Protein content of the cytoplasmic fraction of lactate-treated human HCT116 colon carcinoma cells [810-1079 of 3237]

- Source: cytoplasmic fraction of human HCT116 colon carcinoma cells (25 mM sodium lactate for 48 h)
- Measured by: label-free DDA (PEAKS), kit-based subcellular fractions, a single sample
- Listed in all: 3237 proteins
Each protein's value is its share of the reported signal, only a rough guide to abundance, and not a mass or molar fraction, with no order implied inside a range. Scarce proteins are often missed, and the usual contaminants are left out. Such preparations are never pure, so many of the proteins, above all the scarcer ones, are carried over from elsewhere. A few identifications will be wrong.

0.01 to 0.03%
ABCF1: usual location: cytoplasm and nucleus; ABHD14B: usual location: cytoplasm and nucleus; ABRACL; ACACA: usual location: cytoplasm and cytosol; ADAR: usual location: cytoplasm and nucleus; ADRM1: usual location: cytoplasm and nucleus; AP2A1: usual location: cell membrane and membrane; AP3B1: usual location: cytoplasmic vesicle and clathrin-coated vesicle membrane; AP3D1: usual location: cytoplasm and Golgi; ARCN1: usual location: cytoplasm and Golgi; ARHGAP18: usual location: cytoplasm; ASNS; ATP6V1A: usual location: cytoplasm and cytosol; ATP6V1B2: usual location: apical cell membrane and melanosome.
BAG6: usual location: cytoplasm and cytosol; BRIX1: usual location: nucleus and nucleolus; C11orf54: usual location: nucleus and cytoplasm; CAMK2D: usual location: cell membrane and sarcolemma; CAPN1: usual location: cytoplasm and cell membrane; CARHSP1: usual location: cytoplasm and p-body; CARM1: usual location: nucleus and cytoplasm; CAT: usual location: peroxisome; CAVIN1: usual location: membrane and caveola; CCAR1: usual location: cytoplasm and perinuclear region; CDC5L: usual location: nucleus and cytoplasm; CDK1: usual location: nucleus and cytoplasm; CIAPIN1: usual location: cytoplasm and nucleus; CIRBP: usual location: nucleus and nucleoplasm.
CLNS1A: usual location: cytoplasm and cytosol; CLPP: usual location: mitochondrion; CLUH: usual location: cytoplasm and cytoplasmic granule; CMBL: usual location: cytoplasm and cytosol; COPS2: usual location: cytoplasm and nucleus; COPS3: usual location: cytoplasm and nucleus; COPS4: usual location: cytoplasm and nucleus; COPZ1: usual location: cytoplasm and Golgi; CPSF6: usual location: nucleus and nucleoplasm; CRYZ: usual location: cytoplasm; CSDE1: usual location: cytoplasm and stress granule; CTBP1: usual location: cytoplasm and nucleus; CTNND1: usual location: cell junction and adherens junction; CTPS1: usual location: cytoplasm and cytosol.
CTR9: usual location: nucleus; CTSC: usual location: lysosome; CTTN: usual location: cytoplasm and cytoskeleton; CYRIB: usual location: membrane and mitochondrion; DAP3: usual location: mitochondrion; DCAF1: usual location: cytoplasm and nucleus; DCTN1: usual location: cytoplasm and cytoskeleton; DDX24: usual location: cytoplasm and nucleus; DFFA: usual location: cytoplasm; DPY30: usual location: nucleus and Golgi; DSG2: usual location: cell membrane and cell junction; EBNA1BP2: usual location: nucleus and nucleolus; ECPAS: usual location: endoplasmic reticulum and endosome; EEF1E1: usual location: cytoplasm and cytosol.
EIF1: usual location: cytoplasm; EIF2A; EIF2S3: usual location: cytoplasm and cytosol; EIF3J: usual location: cytoplasm; EIF3K: usual location: nucleus and cytoplasm; EIF4G2; EIF5: usual location: cytoplasm; ELAVL1: usual location: cytoplasm and nucleus; ENO2: usual location: cytoplasm and cell membrane; EXOSC10: usual location: cytoplasm and nucleus; EXOSC6: usual location: cytoplasm and nucleus; FLNC: usual location: cytoplasm and membrane; GDA; GET3: usual location: cytoplasm and endoplasmic reticulum.
GGH: usual location: secreted and extracellular space; GLRX: usual location: cytoplasm; GLRX3: usual location: cytoplasm and cytosol; GMFB; GNL3: usual location: nucleus and nucleolus; GRWD1: usual location: nucleus and nucleolus; H2BC14: usual location: nucleus and chromosome; HAT1: usual location: nucleus and mitochondrion; HDAC1: usual location: nucleus; HDHD5; HMX3: usual location: nucleus; HNRNPAB: usual location: nucleus and cytoplasm; HNRNPDL: usual location: nucleus and cytoplasm; HNRNPH2: usual location: nucleus and nucleoplasm.
IDH2: usual location: mitochondrion; IDI1: usual location: peroxisome; IGF2BP2: usual location: nucleus and cytoplasm; IPO4: usual location: cytoplasm and nucleus; ITGB4: usual location: cell membrane and cell junction; LIMA1: usual location: cytoplasm and cell junction; LRRFIP1: usual location: nucleus and cytoplasm; LSM2: usual location: nucleus; LSM3: usual location: nucleus; LSM4: usual location: nucleus; LSM5: usual location: nucleus; LSM7: usual location: nucleus; LUC7L2: usual location: nucleus and nucleoplasm; LUC7L3: usual location: nucleus.
LYPLA2: usual location: cytoplasm; MCMBP: usual location: nucleus; MIX23; MMS19: usual location: nucleus and cytoplasm; MPI: usual location: cytoplasm; MRPL12: usual location: mitochondrion; MSI2: usual location: cytoplasm; MTA2: usual location: nucleus; MTREX: usual location: nucleus and nucleoplasm; MVD: usual location: cytoplasm; MYG1: usual location: nucleus and nucleoplasm; MYO1B; MYO1C: usual location: cytoplasm and nucleus; NAA10: usual location: cytoplasm and nucleus.
NAE1: usual location: cell membrane; NAPRT: usual location: cytoplasm and cytosol; NAT10: usual location: nucleus and nucleolus; NIT2: usual location: cytoplasm; NLN: usual location: mitochondrion and cytoplasm; NMT1: usual location: cytoplasm and cytosol; NOP2: usual location: nucleus and nucleolus; NPC2: usual location: secreted and endoplasmic reticulum; NT5DC1; NUDT21: usual location: nucleus and cytoplasm; NUP93: usual location: nucleus and nuclear pore complex; OGA: usual location: nucleus and cytoplasm; OGFR: usual location: cytoplasm and nucleus; OXCT1: usual location: mitochondrion.
PABPN1: usual location: nucleus and cytoplasm; PAF1: usual location: nucleus; PAFAH1B1: usual location: cytoplasm and cytoskeleton; PCBD1: usual location: cytoplasm and nucleus; PDAP1; PDCD11: usual location: nucleus and nucleolus; PDLIM1: usual location: cytoplasm and cytoskeleton; PDP1: usual location: mitochondrion; PDXDC1; PDXK: usual location: cytoplasm and cytosol; PEPD; PFDN2: usual location: nucleus and cytoplasm; PFN2: usual location: cytoplasm and cytoskeleton; PGM3.
PGP; PHF5A: usual location: nucleus; PLCB3: usual location: cytoplasm and membrane; PLOD1: usual location: rough endoplasmic reticulum membrane; POLR1C: usual location: nucleus and nucleolus; PPA2: usual location: mitochondrion; PPIH: usual location: nucleus and cytoplasm; PPME1; PPP1CB: usual location: cytoplasm and nucleus; PPP1R12A: usual location: cytoplasm and cytoskeleton; PPP3CA: usual location: cytoplasm and cell membrane; PPT1: usual location: lysosome and secreted; PRPF3: usual location: nucleus; PRPF31: usual location: nucleus and cajal body.
PRPF6: usual location: nucleus and nucleoplasm; PSMD14; PTPRF: usual location: membrane; PUS7: usual location: nucleus; RAB11B: usual location: recycling endosome membrane and cytoplasmic vesicle; RAB14: usual location: recycling endosome and early endosome membrane; RAC1: usual location: cell membrane and melanosome; RBM17: usual location: nucleus; RBM25: usual location: nucleus and cytoplasm; RBM39: usual location: nucleus; RBM8A: usual location: nucleus and cytoplasm; RBMX: usual location: nucleus; RFC4: usual location: nucleus; RNMT: usual location: nucleus.
RO60: usual location: cytoplasm; RPA2: usual location: nucleus and pml body; RPL37A: usual location: cytoplasm; RRP12: usual location: nucleus and nucleolus; RTRAF: usual location: nucleus and cytoplasm; S100A10; SART1: usual location: nucleus; SCRN1: usual location: cytoplasm; SEC23IP: usual location: cytoplasmic vesicle and copii-coated vesicle membrane; SEPTIN9: usual location: cytoplasm and cytoskeleton; SERPINB1: usual location: secreted and cytoplasm; SERPINH1: usual location: endoplasmic reticulum; SF3B4: usual location: nucleus; SH3BGRL: usual location: cytoplasm and cytosol.
SKIC8: usual location: nucleus and cytoplasm; SNRNP40: usual location: nucleus; SNRPC: usual location: nucleus; SNRPE: usual location: cytoplasm and cytosol; SPR: usual location: cytoplasm; SRM; SRP68: usual location: cytoplasm and nucleus; SRSF10: usual location: nucleus and cytoplasm; SRSF5: usual location: nucleus; SRSF6: usual location: nucleus; SSBP1: usual location: mitochondrion; SUCLG1: usual location: mitochondrion; SUPT5H: usual location: nucleus; TBRG4: usual location: mitochondrion.
TES: usual location: cytoplasm and cell junction; TFG: usual location: endoplasmic reticulum; TMOD3: usual location: cytoplasm and cytoskeleton; TRMT10C: usual location: mitochondrion; TSN: usual location: cytoplasm and nucleus; TSR1: usual location: nucleus and nucleolus; TST: usual location: mitochondrion; TUBA4A: usual location: cytoplasm and cytoskeleton; TWF1: usual location: cytoplasm and cytoskeleton; TWF2: usual location: cytoplasm and cytoskeleton; TXN2: usual location: mitochondrion; U2SURP: usual location: nucleus; UBA3; UBA52: usual location: cytoplasm and nucleus.
UBE2O: usual location: cytoplasm and nucleus; UBXN1: usual location: cytoplasm; UROD: usual location: cytoplasm and cytosol; USP39: usual location: nucleus; VBP1: usual location: cytoplasm and nucleus; VPS26A: usual location: cytoplasm and endosome membrane; YBX3: usual location: cytoplasm and nucleus; ZRANB2: usual location: nucleus.

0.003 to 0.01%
ACOT9: usual location: mitochondrion; AK4: usual location: mitochondrion; ARL3: usual location: Golgi and cytoplasm; ARPC2: usual location: cytoplasm and cytoskeleton; BAG2; CCDC124: usual location: cytoplasm and cytoskeleton; CDA; CSNK2A2: usual location: nucleus and cytoplasm; DDX18: usual location: nucleus and nucleolus; DDX23: usual location: nucleus and chromosome.
DDX39A: usual location: nucleus and cytoplasm; DHX30: usual location: cytoplasm and mitochondrion; DNAJC7: usual location: cytoplasm and nucleus; FIP1L1: usual location: nucleus; FLII: usual location: nucleus and cytoplasm; FTSJ3: usual location: nucleus and nucleolus; GALK1; GAR1: usual location: nucleus and nucleolus; H1-4: usual location: nucleus and chromosome; HGS: usual location: cytoplasm and early endosome membrane.
HTATSF1: usual location: nucleus and chromosome; IRF2BPL: usual location: nucleus; ISOC1; ITPA: usual location: cytoplasm; LYPLA1: usual location: cytoplasm and cell membrane; MOV10: usual location: cytoplasm and p-body; MRPS34: usual location: mitochondrion; NIBAN2: usual location: cytoplasm and cytosol; NT5C: usual location: cytoplasm; PDS5A: usual location: nucleus.
PES1: usual location: nucleus and nucleolus; PITRM1: usual location: mitochondrion; POLR2A: usual location: nucleus and cytoplasm; PPP5C: usual location: nucleus and cytoplasm; PRPS2; PXN: usual location: cytoplasm and cytoskeleton; RAD23A: usual location: nucleus; RANBP3: usual location: cytoplasm and nucleus; RNPS1: usual location: nucleus and cytoplasm; RRP9: usual location: nucleus and nucleolus.
SDHA: usual location: mitochondrion; SERPINB9: usual location: cytoplasm; SHMT1: usual location: cytoplasm; SRP54: usual location: nucleus and cytoplasm; STAM: usual location: cytoplasm and early endosome membrane; TBL1XR1: usual location: nucleus; THUMPD1; TPP2: usual location: cytoplasm and nucleus; TRA2A: usual location: nucleus; TRMT1: usual location: mitochondrion and nucleus.
UNC45A: usual location: cytoplasm and perinuclear region; VTA1: usual location: cytoplasm and endosome membrane.